## Pseudomonas aeruginosa xerC (Tyrosine recombinase XerC)

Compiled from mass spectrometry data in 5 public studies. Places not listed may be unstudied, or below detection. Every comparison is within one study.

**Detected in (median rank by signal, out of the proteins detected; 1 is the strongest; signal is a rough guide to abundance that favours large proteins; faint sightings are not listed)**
- cultured cells (Pseudomonas aeruginosa with Pseudomonas phage WCHPA-P1)  #2000 of 3400 (1 study)
- cultured cells  #2100 of 3500 (2 studies, 1900 to 2400)

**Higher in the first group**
- Pseudomonas aeruginosa UCBPP-PA14 cells in MOPS minimal medium; nutrient-replete growth vs 48 h nitrogen starvation: 2.2-fold (n=4)

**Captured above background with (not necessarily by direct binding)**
- streptavidin enrichments of D3 probe-labelled proteins from Pseudomonas aeruginosa PAO1 cells; 50 µM D3 probe enrichment vs DMSO: 2-fold (n=4)
- streptavidin enrichments of D3 probe-labelled proteins from Pseudomonas aeruginosa PAO1 cells; 100 µM D3 probe enrichment vs DMSO: 2-fold (n=4)